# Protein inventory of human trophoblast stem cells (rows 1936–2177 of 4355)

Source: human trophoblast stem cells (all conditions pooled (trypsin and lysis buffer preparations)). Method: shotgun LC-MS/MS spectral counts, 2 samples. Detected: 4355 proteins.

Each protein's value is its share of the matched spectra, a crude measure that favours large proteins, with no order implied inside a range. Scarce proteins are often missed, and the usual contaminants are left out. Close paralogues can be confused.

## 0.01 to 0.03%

| Symbol | Protein id | Name |
| --- | --- | --- |
| ABHD11 | Q8NFV4 | sn-1-specific diacylglycerol lipase ABHD11 |
| ABRACL | Q9P1F3 | Costars family protein ABRACL |
| ACOX1 | Q15067 | Peroxisomal acyl-coenzyme A oxidase 1 |
| ACTR1B | P42025 | Beta-centractin |
| ADD1 | P35611 | Alpha-adducin |
| ADNP | Q9H2P0 | Activity-dependent neuroprotector homeobox protein |
| AFG3L2 | Q9Y4W6 | Mitochondrial inner membrane m-AAA protease component AFG3L2 |
| AIDA | Q96BJ3 | Axin interactor, dorsalization-associated protein |
| ALDH16A1 | Q8IZ83 | Aldehyde dehydrogenase family 16 member A1 |
| ALDH3A2 | P51648 | Aldehyde dehydrogenase family 3 member A2 |
| ANP32E | Q9BTT0 | Acidic leucine-rich nuclear phosphoprotein 32 family member E |
| ANXA8L1 | Q5VT79 | Annexin A8-like protein 1 |
| AP1M2 | Q9Y6Q5 | AP-1 complex subunit mu-2 |
| ARHGAP5 | Q13017 | Rho GTPase-activating protein 5 |
| ARHGAP8 | P85298 | Rho GTPase-activating protein 8 |
| ASAH1 | Q13510 | Acid ceramidase |
| ASCC2 | Q9H1I8 | Activating signal cointegrator 1 complex subunit 2 |
| ASPH | Q12797 | Aspartyl/asparaginyl beta-hydroxylase |
| ATP2B1 | P20020 | Plasma membrane calcium-transporting ATPase 1 |
| ATP5F1D | P30049 | ATP synthase F(1) complex subunit delta, mitochondrial |
| ATP5PF | P18859 | ATP synthase peripheral stalk subunit F6, mitochondrial |
| ATP6V0D1 | P61421 | V-type proton ATPase subunit d 1 |
| ATP6V1C2 | Q8NEY4 | V-type proton ATPase subunit C 2 |
| ATXN2 | Q99700 | Ataxin-2 |
| BCAR1 | P56945 | Breast cancer anti-estrogen resistance protein 1 |
| BCAS2 | O75934 | Pre-mRNA-splicing factor SPF27 |
| BRK1 | Q8WUW1 | Protein BRICK1 |
| CAMK2G | Q13555 | Calcium/calmodulin-dependent protein kinase type II subunit gamma |
| CAPS | Q13938 | Calcyphosin |
| CARS2 | Q9HA77 | Probable cysteine--tRNA ligase, mitochondrial |
| CAV1 | Q03135 | Caveolin-1 |
| CD274 | Q9NZQ7 | Programmed cell death 1 ligand 1 |
| CD81 | P60033 | CD81 antigen |
| CDC16 | Q13042 | Cell division cycle protein 16 homolog |
| CDH5 | P33151 | Cadherin-5 |
| CEBPZ | Q03701 | CCAAT/enhancer-binding protein zeta |
| CHTOP | Q9Y3Y2 | Chromatin target of PRMT1 protein |
| CIAO1 | O76071 | Probable cytosolic iron-sulfur protein assembly protein CIAO1 |
| CIAO2B | Q9Y3D0 | Cytosolic iron-sulfur assembly component 2B |
| CISD2 | Q8N5K1 | CDGSH iron-sulfur domain-containing protein 2 |
| CLDN6 | P56747 | Claudin-6 |
| CLPX | O76031 | ATP-dependent clpX-like chaperone, mitochondrial |
| CNBP | P62633 | CCHC-type zinc finger nucleic acid binding protein |
| CRTAP | O75718 | Cartilage-associated protein |
| CSK | P41240 | Tyrosine-protein kinase CSK |
| CSRP2 | Q16527 | Cysteine and glycine-rich protein 2 |
| CSTF2 | P33240 | Cleavage stimulation factor subunit 2 |
| CSTF3 | Q12996 | Cleavage stimulation factor subunit 3 |
| CTH | P32929 | Cystathionine gamma-lyase |
| CTSZ | Q9UBR2 | Cathepsin Z |
| CUL4A | Q13619 | Cullin-4A |
| CUTA | O60888 | Protein CutA |
| CYP11A1 | P05108 | Cholesterol side-chain cleavage enzyme, mitochondrial |
| CYP2S1 | Q96SQ9 | Cytochrome P450 2S1 |
| DAP3 | P51398 | Small ribosomal subunit protein mS29 |
| DAZAP1 | Q96EP5 | DAZ-associated protein 1 |
| DCTN4 | Q9UJW0 | Dynactin subunit 4 |
| DDAH2 | O95865 | Putative hydrolase DDAH2 |
| DEGS1 | O15121 | Sphingolipid delta(4)-desaturase DES1 |
| DENND4C | Q5VZ89 | DENN domain-containing protein 4C |
| DHCR24 | Q15392 | Delta(24)-sterol reductase |
| DHCR7 | Q9UBM7 | 7-dehydrocholesterol reductase |
| DLGAP4 | Q9Y2H0 | Disks large-associated protein 4 |
| DLST | P36957 | Dihydrolipoyllysine-residue succinyltransferase component of 2-oxoglutarate dehydrogenase complex, mitochondrial |
| DNAJC10 | Q8IXB1 | DnaJ homolog subfamily C member 10 |
| DNAJC8 | O75937 | DnaJ homolog subfamily C member 8 |
| DNAJC9 | Q8WXX5 | DnaJ homolog subfamily C member 9 |
| DUSP3 | P51452 | Dual specificity protein phosphatase 3 |
| ECH1 | Q13011 | Delta(3,5)-Delta(2,4)-dienoyl-CoA isomerase, mitochondrial |
| ECHDC3 | Q96DC8 | Enoyl-CoA hydratase domain-containing protein 3, mitochondrial |
| EEF1E1 | O43324 | Eukaryotic translation elongation factor 1 epsilon-1 |
| EIF2AK4 | Q9P2K8 | eIF-2-alpha kinase GCN2 |
| EIF3K | Q9UBQ5 | Eukaryotic translation initiation factor 3 subunit K |
| ENOPH1 | Q9UHY7 | Enolase-phosphatase E1 |
| ENSA | O43768 | Alpha-endosulfine |
| ERGIC1 | Q969X5 | Endoplasmic reticulum-Golgi intermediate compartment protein 1 |
| EXOC1 | Q9NV70 | Exocyst complex component 1 |
| EXOC5 | O00471 | Exocyst complex component 5 |
| EXOSC10 | Q01780 | Exosome complex component 10 |
| EXOSC3 | Q9NQT5 | Exosome complex component RRP40 |
| FASTKD5 | Q7L8L6 | FAST kinase domain-containing protein 5, mitochondrial |
| FBXL18 | Q96ME1 | F-box/LRR-repeat protein 18 |
| FKBP2 | P26885 | Peptidyl-prolyl cis-trans isomerase FKBP2 |
| FKBP5 | Q13451 | Peptidyl-prolyl cis-trans isomerase FKBP5 |
| FKBP8 | Q14318 | Peptidyl-prolyl cis-trans isomerase FKBP8 |
| FTH1 | P02794 | Ferritin heavy chain |
| GALM | Q96C23 | Galactose mutarotase |
| GAN | Q9H2C0 | Gigaxonin |
| GIT1 | Q9Y2X7 | ARF GTPase-activating protein GIT1 |
| GNL2 | Q13823 | Nucleolar GTP-binding protein 2 |
| GPX4 | P36969 | Phospholipid hydroperoxide glutathione peroxidase GPX4 |
| GSK3B | P49841 | Glycogen synthase kinase-3 beta |
| GTF2F1 | P35269 | General transcription factor IIF subunit 1 |
| GTF3C5 | Q9Y5Q8 | General transcription factor 3C polypeptide 5 |
| H-INV:HIT000292931 | H-INV:HIT000292931 |  |
| HDGFL2 | Q7Z4V5 | Hepatoma-derived growth factor-related protein 2 |
| HEATR5B | Q9P2D3 | HEAT repeat-containing protein 5B |
| HEBP2 | Q9Y5Z4 | Heme-binding protein 2 |
| HERC4 | Q5GLZ8 | Probable E3 ubiquitin-protein ligase HERC4 |
| HLA-G | P17693 | HLA class I histocompatibility antigen, alpha chain G |
| HMGA1 | P17096 | High mobility group protein HMG-I/HMG-Y |
| HNRNPLL | Q8WVV9 | Heterogeneous nuclear ribonucleoprotein L-like |
| HSD17B12 | Q53GQ0 | Very-long-chain 3-oxoacyl-CoA reductase |
| HSPA14 | Q0VDF9 | Heat shock 70 kDa protein 14 |
| HSPBP1 | Q9NZL4 | Hsp70-binding protein 1 |
| HTATIP2 | Q9BUP3 | Protein HTATIP2 |
| IGBP1 | P78318 | Immunoglobulin-binding protein 1 |
| ILKAP | Q9H0C8 | Integrin-linked kinase-associated serine/threonine phosphatase 2C |
| IPO11 | Q9UI26 | Importin-11 |
| ITPR3 | Q14573 | Inositol 1,4,5-trisphosphate-gated calcium channel ITPR3 |
| KIF13B | Q9NQT8 | Kinesin-like protein KIF13B |
| KIF4A | O95239 | Chromosome-associated kinesin KIF4A |
| KRAS | P01116 | GTPase KRas |
| LEMD2 | Q8NC56 | LEM domain-containing protein 2 |
| LIN7C | Q9NUP9 | Protein lin-7 homolog C |
| LRCH1 | Q9Y2L9 | Leucine-rich repeat and calponin homology domain-containing protein 1 |
| LUC7L3 | O95232 | Luc7-like protein 3 |
| LYN | P07948 | Tyrosine-protein kinase Lyn |
| MAD1L1 | Q9Y6D9 | Mitotic spindle assembly checkpoint protein MAD1 |
| MAGOH/MAGOHB | P61326 | Protein mago nashi homolog |
| MAP1S | Q66K74 | Microtubule-associated protein 1S |
| MAP7D1 | Q3KQU3 | MAP7 domain-containing protein 1 |
| MFN2 | O95140 | Mitofusin-2 |
| MGST3 | O14880 | Glutathione S-transferase 3, mitochondrial |
| MIA2 | Q96PC5 | Melanoma inhibitory activity protein 2 |
| MICAL1 | Q8TDZ2 | [F-actin]-monooxygenase MICAL1 |
| MRPS23 | Q9Y3D9 | Small ribosomal subunit protein mS23 |
| MTMR6 | Q9Y217 | Phosphatidylinositol-3,5-bisphosphate 3-phosphatase MTMR6 |
| NDUFA9 | Q16795 | NADH dehydrogenase [ubiquinone] 1 alpha subcomplex subunit 9, mitochondrial |
| NECAP2 | Q9NVZ3 | Adaptin ear-binding coat-associated protein 2 |
| NEDD4L | Q96PU5 | E3 ubiquitin-protein ligase NEDD4-like |
| NELFA | Q9H3P2 | Negative elongation factor A |
| NFS1 | Q9Y697 | Cysteine desulfurase |
| NKRF | O15226 | NF-kappa-B-repressing factor |
| NOL6 | Q9H6R4 | Nucleolar protein 6 |
| NQO1 | P15559 | NAD(P)H dehydrogenase [quinone] 1 |
| NUDT15 | Q9NV35 | Nucleotide triphosphate diphosphatase NUDT15 |
| NUMB | P49757 | Protein numb homolog |
| NUP35 | Q8NFH5 | Nucleoporin NUP35 |
| NUP85 | Q9BW27 | Nuclear pore complex protein Nup85 |
| OCLN | Q16625 | Occludin |
| OPTN | Q96CV9 | Optineurin |
| PAGE2 | Q7Z2X7 | P antigen family member 2 |
| PAK1 | Q13153 | Serine/threonine-protein kinase PAK 1 |
| PBK | Q96KB5 | Lymphokine-activated killer T-cell-originated protein kinase |
| PEPD | P12955 | Xaa-Pro dipeptidase |
| PFDN2 | Q9UHV9 | Prefoldin subunit 2 |
| PIP4K2A | P48426 | Phosphatidylinositol 5-phosphate 4-kinase type-2 alpha |
| PLBD2 | Q8NHP8 | Putative phospholipase B-like 2 |
| PLCG1 | P19174 | 1-phosphatidylinositol 4,5-bisphosphate phosphodiesterase gamma-1 |
| PLEKHA7 | Q6IQ23 | Pleckstrin homology domain-containing family A member 7 |
| PLXND1 | Q9Y4D7 | Plexin-D1 |
| PMM2 | O15305 | Phosphomannomutase 2 |
| PMVK | Q15126 | Phosphomevalonate kinase |
| PNPLA6 | Q8IY17 | Patatin-like phospholipase domain-containing protein 6 |
| PNPT1 | Q8TCS8 | Polyribonucleotide nucleotidyltransferase 1, mitochondrial |
| POLDIP3 | Q9BY77 | Polymerase delta-interacting protein 3 |
| POLR2A | P24928 | DNA-directed RNA polymerase II subunit RPB1 |
| POLR2C | P19387 | DNA-directed RNA polymerase II subunit RPB3 |
| POP1 | Q99575 | Ribonucleases P/MRP protein subunit POP1 |
| PPIL1 | Q9Y3C6 | Peptidyl-prolyl cis-trans isomerase-like 1 |
| PPM1A | P35813 | Protein phosphatase 1A |
| PPP1CA | P62136 | Serine/threonine-protein phosphatase PP1-alpha catalytic subunit |
| PPP1R14B | Q96C90 | Protein phosphatase 1 regulatory subunit 14B |
| PPP1R2 | P41236 | Protein phosphatase inhibitor 2 |
| PPP1R9B | Q96SB3 | Neurabin-2 |
| PPP4R2 | Q9NY27 | Serine/threonine-protein phosphatase 4 regulatory subunit 2 |
| PPP6R1 | Q9UPN7 | Serine/threonine-protein phosphatase 6 regulatory subunit 1 |
| PRKAA1 | Q13131 | 5'-AMP-activated protein kinase catalytic subunit alpha-1 |
| PRKCD | Q05655 | Protein kinase C delta type |
| PRPF3 | O43395 | U4/U6 small nuclear ribonucleoprotein Prp3 |
| PRPF31 | Q8WWY3 | U4/U6 small nuclear ribonucleoprotein Prp31 |
| PRPS2 | P11908 | Ribose-phosphate pyrophosphokinase 2 |
| PSMD14 | O00487 | 26S proteasome non-ATPase regulatory subunit 14 |
| PSMF1 | Q92530 | Proteasome inhibitor PI31 subunit |
| PYM1 | Q9BRP8 | Partner of Y14 and mago |
| QPRT | Q15274 | Nicotinate-nucleotide pyrophosphorylase [carboxylating] |
| RABGGTA | Q92696 | Geranylgeranyl transferase type-2 subunit alpha |
| RALBP1 | Q15311 | RalA-binding protein 1 |
| RANBP3 | Q9H6Z4 | Ran-binding protein 3 |
| RBM17 | Q96I25 | Splicing factor 45 |
| RDH11 | Q8TC12 | Retinol dehydrogenase 11 |
| RFC4 | P35249 | Replication factor C subunit 4 |
| RPA2 | P15927 | Replication protein A 32 kDa subunit |
| RPL29 | P47914 | Large ribosomal subunit protein eL29 |
| RPL7L1 | Q6DKI1 | Ribosomal protein uL30-like |
| RPS13 | P62277 | Small ribosomal subunit protein uS15 |
| RPS15 | P62841 | Small ribosomal subunit protein uS19 |
| RREB1 | Q92766 | Ras-responsive element-binding protein 1 |
| RTF1 | Q92541 | RNA polymerase-associated protein RTF1 homolog |
| S100A14 | Q9HCY8 | Protein S100-A14 |
| S100A4 | P26447 | Protein S100-A4 |
| SBNO1 | A3KN83 | Protein strawberry notch homolog 1 |
| SCARB2 | Q14108 | Lysosome membrane protein 2 |
| SEC61A1 | P61619 | Protein transport protein Sec61 subunit alpha isoform 1 |
| SEPTIN8 | Q92599 | Septin-8 |
| SH3BP4 | Q9P0V3 | SH3 domain-binding protein 4 |
| SH3GLB1 | Q9Y371 | Endophilin-B1 |
| SMARCD2 | Q92925 | SWI/SNF-related matrix-associated actin-dependent regulator of chromatin subfamily D member 2 |
| SNRNP40 | Q96DI7 | U5 small nuclear ribonucleoprotein 40 kDa protein |
| SNRPC | P09234 | U1 small nuclear ribonucleoprotein C |
| SNX27 | Q96L92 | Sorting nexin-27 |
| SNX4 | O95219 | Sorting nexin-4 |
| SPCS2 | Q15005 | Signal peptidase complex subunit 2 |
| SQLE | Q14534 | Squalene monooxygenase |
| SRA1 | Q9HD15 | Steroid receptor RNA activator 1 |
| SRP9 | P49458 | Signal recognition particle 9 kDa protein |
| SRRM1 | Q8IYB3 | Serine/arginine repetitive matrix protein 1 |
| STX4 | Q12846 | Syntaxin-4 |
| SUMF2 | Q8NBJ7 | Inactive C-alpha-formylglycine-generating enzyme 2 |
| SYMPK | Q92797 | Symplekin |
| TBK1 | Q9UHD2 | Serine/threonine-protein kinase TBK1 |
| TBL1X | O60907 | F-box-like/WD repeat-containing protein TBL1X |
| TOMM40 | O96008 | Mitochondrial import receptor subunit TOM40 homolog |
| TOR1AIP2 | Q8NFQ8 | Torsin-1A-interacting protein 2 |
| TPP1 | O14773 | Tripeptidyl-peptidase 1 |
| TRIP6 | Q15654 | Thyroid receptor-interacting protein 6 |
| TRMT1L | Q7Z2T5 | tRNA (guanine(27)-N(2))-dimethyltransferase |
| TSFM | P43897 | Elongation factor Ts, mitochondrial |
| TUBG1 | P23258 | Tubulin gamma-1 chain |
| TUBG2 | Q9NRH3 | Tubulin gamma-2 chain |
| TXLNG | Q9NUQ3 | Gamma-taxilin |
| UBE2G2 | P60604 | Ubiquitin-conjugating enzyme E2 G2 |
| UBR5 | O95071 | E3 ubiquitin-protein ligase UBR5 |
| UBTF | P17480 | Nucleolar transcription factor 1 |
| UBXN1 | Q04323 | UBX domain-containing protein 1 |
| USP28 | Q96RU2 | Ubiquitin carboxyl-terminal hydrolase 28 |
| USP39 | Q53GS9 | Ubiquitin carboxyl-terminal hydrolase 39 |
| UTP4 | Q969X6 | U3 small nucleolar RNA-associated protein 4 homolog |
| VAMP8 | Q9BV40 | Vesicle-associated membrane protein 8 |
| VAV2 | P52735 | Guanine nucleotide exchange factor VAV2 |
| VPS33A | Q96AX1 | Vacuolar protein sorting-associated protein 33A |
| VRK1 | Q99986 | Serine/threonine-protein kinase VRK1 |
| VTA1 | Q9NP79 | Vacuolar protein sorting-associated protein VTA1 homolog |
| WASHC5 | Q12768 | WASH complex subunit 5 |
| WBP11 | Q9Y2W2 | WW domain-binding protein 11 |
| WDR36 | Q8NI36 | WD repeat-containing protein 36 |
| WDR43 | Q15061 | WD repeat-containing protein 43 |
| WDR5 | P61964 | WD repeat-containing protein 5 |
| XPO4 | Q9C0E2 | Exportin-4 |
| YLPM1 | P49750 | YLP motif-containing protein 1 |
| ZNRD2 | O60232 | Protein ZNRD2 |